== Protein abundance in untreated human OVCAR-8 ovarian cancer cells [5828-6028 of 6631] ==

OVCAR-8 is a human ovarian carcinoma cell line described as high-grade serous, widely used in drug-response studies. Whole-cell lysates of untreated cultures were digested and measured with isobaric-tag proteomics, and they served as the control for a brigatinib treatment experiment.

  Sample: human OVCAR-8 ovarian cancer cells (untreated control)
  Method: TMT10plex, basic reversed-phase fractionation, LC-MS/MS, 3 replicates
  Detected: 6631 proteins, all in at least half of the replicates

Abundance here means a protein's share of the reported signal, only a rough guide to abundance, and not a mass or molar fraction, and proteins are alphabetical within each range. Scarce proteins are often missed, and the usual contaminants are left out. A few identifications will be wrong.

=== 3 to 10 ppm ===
Costars family protein ABRACL (ABRACL); Adipocyte enhancer-binding protein 1 (AEBP1); AP-1 complex-associated regulatory protein (AP1AR); AP-3 complex subunit mu-2 (AP3M2); Amyloid beta precursor like protein 2 (APLP2); DNA dC->dU-editing enzyme APOBEC-3C (APOBEC3C); Rho GTPase-activating protein 23 (ARHGAP23); Rho GTPase-activating protein 27 (ARHGAP27); AT-rich interactive domain-containing protein 1B (ARID1B); Protein ARK2N (ARK2N); ADP-ribosylation factor-like protein 6 (ARL6); ADP-ribosylation factor-like protein 8A (ARL8A); Autophagy-related protein 13 (ATG13); Polyamine-transporting ATPase 13A3 (ATP13A3); ATP synthase F(0) complex subunit f, mitochondrial (ATP5MF); V-type proton ATPase 16 kDa proteolipid subunit c (ATP6V0C); Serine/threonine-protein kinase ATR (ATR); Beta-1,3-glucosyltransferase (B3GLCT); BAG family molecular chaperone regulator 1 (BAG1); B-cell CLL/lymphoma 7 protein family member A (BCL7A); BolA-like protein 1 (BOLA1); Bromodomain-containing protein 9 (BRD9); Protein BTG3 (BTG3); UPF0711 protein C18orf21 (C18orf21); Uncharacterized protein C1orf122 (C1orf122); Uncharacterized protein C9orf40 (C9orf40); Capping protein, Arp2/3 and myosin-I linker protein 2 (CARMIL2); Cyclin-C (CCNC); CD276 antigen (CD276).
CDP-diacylglycerol--inositol 3-phosphatidyltransferase (CDIPT); Cerebellar degeneration-related protein 2-like (CDR2L); Centromere protein M (CENPM); Small ribosomal subunit protein mS37 (CHCHD1); Carbohydrate sulfotransferase 3 (CHST3); Protein CMSS1 (CMSS1); CKLF-like MARVEL transmembrane domain-containing protein 6 (CMTM6); Contactin-associated protein-like 5 (CNTNAP5); Ubiquinone biosynthesis monooxygenase COQ6, mitochondrial (COQ6); Cytochrome c oxidase subunit 7C, mitochondrial (COX7C); Cryptochrome-1 (CRY1); Cytoplasmic tRNA 2-thiolation protein 1 (CTU1); Ubiquitin carboxyl-terminal hydrolase CYLD (CYLD); Cytohesin-2 (CYTH2); DDB1- and CUL4-associated factor 12-like protein 1 (DCAF12L1); C-myc promoter-binding protein (DENND4A); Protein DENND6A (DENND6A); Decreased expression in renal and prostate cancer protein (DERPC); Dehydrogenase/reductase SDR family member 11 (DHRS11); Dixin (DIXDC1); Rho GTPase-activating protein 7 (DLC1); Dihydropyrimidinase-related protein 4 (DPYSL4); tRNA-uridine aminocarboxypropyltransferase 2 (DTWD2); tRNA-dihydrouridine(16/17) synthase [NAD(P)(+)]-like (DUS1L); ELL-associated factor 1 (EAF1); Etoposide-induced protein 2.4 homolog (EI24); ETS-related transcription factor Elf-1 (ELF1); Endoplasmic reticulum metallopeptidase 1 (ERMP1); Separin (ESPL1).
Electron transfer flavoprotein-ubiquinone oxidoreductase, mitochondrial (ETFDH); Fanconi anemia group M protein (FANCM); Fibroblast growth factor receptor 1 (FGFR1); FHF complex subunit HOOK-interacting protein 1B (FHIP1B); Formin-like protein 2 (FMNL2); Folylpolyglutamate synthase, mitochondrial (FPGS); Frizzled-6 (FZD6); Galactose mutarotase (GALM); Glycine amidinotransferase, mitochondrial (GATM); Gap junction gamma-1 protein (GJC1); RAB6-interacting golgin (GORAB); Glutathione S-transferase theta-2 (GSTT2/GSTT1/GSTT2B); Maleylacetoacetate isomerase (GSTZ1); HAUS augmin-like complex subunit 3 (HAUS3); Hematopoietic lineage cell-specific protein (HCLS1); HEAT repeat-containing protein 5A (HEATR5A); Protein HEG homolog 1 (HEG1); Protein HIRA (HIRA); Interleukin-32 (IL32); SOSS complex subunit C (INIP); Integrator complex subunit 2 (INTS2); Insulin receptor substrate 1 (IRS1); Inositol 1,4,5-trisphosphate-gated calcium channel ITPR3 (ITPR3/ITPR2/ITPR1); Katanin p60 ATPase-containing subunit A-like 1 (KATNAL1); BTB/POZ domain-containing protein KCTD15 (KCTD15); ER lumen protein-retaining receptor 1 (KDELR1/KDELR2); Alpha-ketoglutarate dehydrogenase component 4 (KGD4); Dyslexia-associated protein KIAA0319-like protein (KIAA0319L); Galectin-related protein (LGALSL).
Protein lin-9 homolog (LIN9); Leucine-rich repeat-containing protein 1 (LRRC1); U6 snRNA-associated Sm-like protein LSm3 (LSM3); Melanoma-associated antigen D1 (MAGED1); MAGE-like protein 2 (MAGEL2); Microtubule-associated protein 1 light chain 3 beta (MAP1LC3B/MAP1LC3A/MAP1LC3B2); Mitogen-activated protein kinase 12 (MAPK12); E3 ubiquitin-protein ligase MARCHF7 (MARCHF7); Methyl-CpG-binding domain protein 2 (MBD2); MAP3K12-binding inhibitory protein 1 (MBIP); Myocyte-specific enhancer factor 2D (MEF2D); Major facilitator superfamily domain-containing protein 10 (MFSD10); Glutathione S-transferase 3, mitochondrial (MGST3); MIT domain-containing protein 1 (MITD1); Mixed lineage kinase domain-like protein (MLKL); Protein MMS22-like (MMS22L); Vacuolar fusion protein MON1 homolog A (MON1A); MAGUK p55 subfamily member 2 (MPP2); Large ribosomal subunit protein mL51 (MRPL51); Phosphatidylinositol-3-phosphate phosphatase MTMR1 (MTMR1); Protein MTSS 2 (MTSS2); Myosin light chain 1/3, skeletal muscle isoform (MYL1/MYL3); Unconventional myosin-Ig (MYO1G); Nck-associated protein 5-like (NCKAP5L); NEDD4 family-interacting protein 2 (NDFIP2); Protein NDRG2 (NDRG2); Nuclear factor 1 B-type (NFIB); Nuclear transcription factor Y subunit alpha (NFYA); Nidogen-2 (NID2).
Homeobox protein Nkx-2.4 (NKX2-4/NKX2-1); BOS complex subunit NOMO3 (NOMO3/NOMO2); Neurogenic locus notch homolog protein 1 (NOTCH1); 5-cytosine rRNA methyltransferase NSUN4 (NSUN4); Obscurin-like protein 1 (OBSL1); Origin recognition complex subunit 5 (ORC5); Partitioning defective 6 homolog beta (PARD6B); Pre-B-cell leukemia transcription factor 2 (PBX2/PBX4); Protein PET100 homolog, mitochondrial (PET100); Glucose 1,6-bisphosphate synthase (PGM2L1); PHD finger protein 1 (PHF1); Pleckstrin homology-like domain family A member 3 (PHLDA3); Phospholipid phosphatase 3 (PLPP3); DNA-directed RNA polymerase II subunit RPB9 (POLR2I); DNA-directed RNA polymerase II subunit RPB11-a (POLR2J/POLR2J3/POLR2J2); DNA-directed RNA polymerases I, II, and III subunit RPABC4 (POLR2K); Nuclear envelope pore membrane protein POM 121 (POM121); Ribonuclease P/MRP protein subunit POP5 (POP5); Endothelial protein C receptor (PROCR); Protein tyrosine phosphatase type IVA 1 (PTP4A1); Pygopus homolog 2 (PYGO2); Coiled-coil domain-containing protein R3HCC1L (R3HCC1L); Guanine nucleotide exchange factor for Rab-3A (RAB3IL1); Probable RNA-binding protein 23 (RBM23); Recombining binding protein suppressor of hairless-like protein (RBPJL/RBPJ); RING finger and CHY zinc finger domain-containing protein 1 (RCHY1); Receptor expression-enhancing protein 6 (REEP6); Rho-related GTP-binding protein RhoB (RHOB); Ribosomal oxygenase 1 (RIOX1).
RBPJ-interacting and tubulin-associated protein 1 (RITA1); E3 ubiquitin-protein ligase RNF170 (RNF170); Ribosomal protein eL42-like (RPL36AL); RUN and FYVE domain-containing protein 2 (RUFY2); AP-4 complex accessory subunit RUSC1 (RUSC1); Sterile alpha motif domain-containing protein 9 (SAMD9); Myotubularin-related protein 5 (SBF1); Secretory carrier-associated membrane protein 4 (SCAMP4); Stearoyl-CoA desaturase 5 (SCD5); Succinate dehydrogenase assembly factor 3, mitochondrial (SDHAF3); Ethanolaminephosphotransferase 1 (SELENOI); Selenide, water dikinase 2 (SEPHS2); Serpin B7 (SERPINB7); N-sulphoglucosamine sulphohydrolase (SGSH); SH3 domain-binding protein 2 (SH3BP2); SH3 domain-binding protein 4 (SH3BP4); Long-chain fatty acid transport protein 1 (SLC27A1); Solute carrier family 2, facilitated glucose transporter member 14 (SLC2A14/SLC2A3); U11/U12 small nuclear ribonucleoprotein 35 kDa protein (SNRNP35); Son of sevenless homolog 2 (SOS2/SOS1); Helicase SRCAP (SRCAP); Synaptojanin-1 (SYNJ1); AP-4 complex accessory subunit Tepsin (TEPSIN); Telomeric repeat-binding factor 1 (TERF1); THAP domain-containing protein 11 (THAP11); TLE family member 5 (TLE5); Transmembrane protein 160 (TMEM160); DGAT1/2-independent enzyme synthesizing storage lipids (TMEM68); Trinucleotide repeat-containing gene 6A protein (TNRC6A).
TraB domain-containing protein (TRABD); TNF receptor-associated factor 4 (TRAF4); E3 ubiquitin-protein ligase TRIM37 (TRIM37); Transient receptor potential cation channel subfamily M member 4 (TRPM4); Transient receptor potential cation channel subfamily M member 7 (TRPM7); tRNA-splicing endonuclease subunit Sen15 (TSEN15); Tetraspanin-6 (TSPAN6); Transcription termination factor 1 (TTF1); Speckle targeted PIP5K1A-regulated poly(A) polymerase (TUT1); Upstream-binding protein 1 (UBP1); Ufm1-specific protease 2 (UFSP2); Regulator of nonsense transcripts 3A (UPF3A); Intermembrane lipid transfer protein VPS13D (VPS13D); Vesicle transport through interaction with t-SNAREs homolog 1A (VTI1A); WD repeat-containing protein 20 (WDR20); WD repeat-containing protein 81 (WDR81); Endoribonuclease YbeY (YBEY); Protein YIPF6 (YIPF6); Zinc finger and BTB domain-containing protein 11 (ZBTB11); Zinc finger CCCH domain-containing protein 6 (ZC3H6); Zinc finger E-box-binding homeobox 2 (ZEB2); mRNA decay activator protein ZFP36L2 (ZFP36L2); Zinc finger FYVE domain-containing protein 1 (ZFYVE1); Zinc fingers and homeoboxes protein 3 (ZHX3); Zinc finger protein 100 (ZNF100); Zinc finger protein 428 (ZNF428); Zinc finger protein 431 (ZNF431).